## Escherichia coli whole-cell proteome during overexpression of GFP, IbpA or an IbpA mutant (1 to 337 of 1012)

Escherichia coli cells were engineered to overexpress one of three proteins: green fluorescent protein as a control, the small heat shock protein IbpA, or a mutant form of IbpA designated AEA. IbpA is an ATP-independent holdase chaperone that binds unfolding proteins and keeps them from aggregating until the DnaK and ClpB systems refold them. Whole-cell protein from all three strains is combined here to give an overall picture of the cellular proteome.

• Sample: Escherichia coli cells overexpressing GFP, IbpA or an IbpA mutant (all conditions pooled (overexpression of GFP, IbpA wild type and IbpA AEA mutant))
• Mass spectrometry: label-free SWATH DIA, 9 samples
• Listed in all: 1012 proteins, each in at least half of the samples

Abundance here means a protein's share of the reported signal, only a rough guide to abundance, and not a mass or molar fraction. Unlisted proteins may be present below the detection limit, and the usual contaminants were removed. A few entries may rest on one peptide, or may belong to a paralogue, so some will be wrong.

Rank	Symbol	Share (ppm)
1	tufB	87000
2	ibpA	68000
3	tnaA	28000
4	ompA	16000
5	fusA	15000
6	mdh	14000
7	dnaK	13000
8	rpsC	12000
9	groEL	12000
10	rpsE	11000
11	aceA	11000
12	rplB	11000
13	gapA	11000
14	rplF	10000
15	rplI	10000
16	aceE	10000
17	tig	9800
18	rplE	9800
19	icd	9500
20	acnB	9300
21	sucC	8800
22	rplA	8600
23	tsf	8500
24	gltA	8400
25	rplT	7900
26	ahpC	7800
27	rpsJ	7700
28	lpdA	7000
29	rpsB	6800
30	eno	6300
31	rpsD	6100
32	oppA	6100
33	atpA	6100
34	hns	5900
35	rplK	5900
36	sucB	5900
37	pgk	5800
38	groES	5600
39	rpoA	5600
40	rpsA	5400
41	rplL	5200
42	rplD	5000
43	rpsM	4900
44	rplV	4900
45	rplX	4900
46	cspE	4900
47	rpsR	4800
48	hupA	4700
49	rplC	4700
50	talB	4500
51	rpoC	4500
52	rplM	4300
53	rpsF	4300
54	aceF	4100
55	fabB	4100
56	rpsG	4100
57	cspC	4000
58	rpsL	4000
59	sucD	4000
60	rpsK	4000
61	fabI	4000
62	gatY	3900
63	rpsP	3800
64	rplR	3700
65	htpG	3700
66	atpD	3700
67	tpx	3600
68	fabA	3600
69	pckA	3600
70	rplO	3600
71	rpoB	3500
72	gatZ	3500
73	aldA	3300
74	sodA	3200
75	rpsN	3200
76	sdhA	3200
77	pheT	3200
78	rpmB	3200
79	ompF	3200
80	rpmG	3200
81	rplS	3200
82	sucA	2900
83	ndk	2800
84	ppa	2800
85	pflB	2800
86	pnp	2700
87	infB	2700
88	crr	2700
89	rpsQ	2600
90	tktA	2600
91	atpE	2500
92	sdhB	2500
93	rplP	2500
94	iscS	2400
95	carB	2400
96	ompC	2400
97	rplY	2400
98	rbsB	2400
99	sodB	2400
100	rho	2300
101	cysK	2300
102	nusA	2200
103	putA	2200
104	pal	2200
105	adhE	2200
106	gatD	2200
107	mglB	2200
108	purA	2200
109	aceB	2100
110	gpmA	2100
111	gnd	2100
112	rpsO	2100
113	rpsT	2100
114	rpsH	2000
115	secB	2000
116	ptsI	1900
117	fumA	1900
118	rplQ	1900
119	aspA	1900
120	dps	1900
121	rplJ	1900
122	fbaA	1900
123	hslU	1900
124	gatB	1800
125	glyS	1800
126	pta	1700
127	asnS	1700
128	glnA	1700
129	pheS	1600
130	maeB	1600
131	hupB	1600
132	prs	1600
133	glyA	1600
134	fabG	1600
135	ridA	1500
136	clpB	1400
137	aspC	1400
138	pykF	1400
139	gatA	1400
140	upp	1300
141	glpK	1300
142	acs	1300
143	mreB	1200
144	treC	1200
145	ahpF	1200
146	trxA	1200
147	malE	1200
148	alaS	1200
149	pyrG	1200
150	carA	1200
151	nuoG	1200
152	pyrB	1200
153	ettA	1200
154	serS	1200
155	ileS	1100
156	nuoC	1100
157	zapG	1100
158	deoD	1100
159	ftsH	1100
160	acpP	1100
161	leuS	1100
162	ackA	1100
163	nanA	1100
164	ychF	1100
165	gyrA	1000
166	rpsU	1000
167	pgi	1000
168	uxaC	1000
169	adk	990
170	ftsZ	990
171	maeA	980
172	minD	980
173	guaA	960
174	treB	950
175	recA	940
176	metK	930
177	iscU	920
178	lpp	910
179	aspS	900
180	proS	900
181	dapD	880
182	rplU	880
183	flu	870
184	P32132	860
185	deaD	850
186	glnS	850
187	rpsS	840
188	dppA	840
189	valS	840
190	thrS	830
191	glnH	830
192	efp	820
193	atpF	810
194	accC	810
195	infC	810
196	lon	790
197	glf	770
198	cspA	770
199	fabD	760
200	secA	750
201	lysS	740
202	pykA	730
203	pepN	730
204	grpE	730
205	lysU	730
206	rpmF	710
207	rne	690
208	kdsA	690
209	atpH	680
210	accD	670
211	galU	670
212	gltX	660
213	pepB	660
214	dadA	650
215	fabF	650
216	lldD	650
217	tpiA	640
218	nanE	640
219	nuoB	640
220	rplW	630
221	sthA	630
222	ppsA	630
223	rpsI	630
224	accA	620
225	rpmE	620
226	pepD	620
227	fklB	620
228	pyrI	610
229	hldD	610
230	mdoG	610
231	skp	600
232	manX	600
233	metG	590
234	fabZ	590
235	gatC	590
236	slyD	570
237	nfuA	570
238	asd	570
239	eda	570
240	argS	570
241	clpX	560
242	gyrB	560
243	tolC	560
244	fkpA	550
245	arcA	550
246	nusG	550
247	guaB	550
248	rpmJ	540
249	zapB	540
250	hslO	540
251	rpmA	540
252	ihfA	530
253	uxuA	530
254	ybeZ	530
255	fdoG	520
256	frr	520
257	cysB	520
258	ppiD	510
259	nrdA	510
260	deoB	510
261	nuoF	510
262	rpmH	500
263	ptsH	500
264	atpG	500
265	cyoA	490
266	greA	490
267	osmY	490
268	rpoZ	480
269	prfB	480
270	bamA	470
271	topA	470
272	slyB	460
273	oppF	460
274	bfr	460
275	prlC	450
276	rpmC	450
277	acnA	450
278	rfbB	440
279	lepA	440
280	grxD	440
281	sspA	430
282	yibN	430
283	glmM	430
284	hemL	430
285	kbl	420
286	gpmI	420
287	metQ	420
288	dapA	420
289	rnb	420
290	gabT	420
291	acrA	420
292	tcyJ	410
293	dnaJ	410
294	ydgH	410
295	rfbA	410
296	gmhA	410
297	yajQ	400
298	ptsG	400
299	osmE	400
300	srlD	400
301	fabH	400
302	hisS	400
303	nusB	390
304	glmS	390
305	ribE	390
306	panC	390
307	ydgA	390
308	tsx	390
309	cyoB	390
310	trxB	390
311	tyrS	380
312	gcvP	380
313	proQ	380
314	lipA	380
315	rpiA	370
316	manZ	370
317	rpoS	370
318	gabD	370
319	raiA	370
320	yeiP	360
321	infA	360
322	dksA	350
323	clpP	350
324	rhlB	340
325	gpt	340
326	katG	340
327	pgm	340
328	nuoI	330
329	yidC	330
330	glcB	320
331	hinT	320
332	ndh	320
333	phoP	320
334	ompX	320
335	glpD	320
336	yqjD	320
337	pheA	320

IbpA ranks second, which reflects its forced overexpression in two of the three strains rather than its normal level in E. coli. Apart from that, the top of the list is dominated by the translation machinery (EF-Tu, EF-G, EF-Ts and many ribosomal proteins), the chaperones DnaK, GroEL, GroES and trigger factor, and glycolytic and TCA-cycle enzymes. Tryptophanase and isocitrate lyase are also prominent; both are typically induced when cells grow on amino acids or acetate rather than on glucose.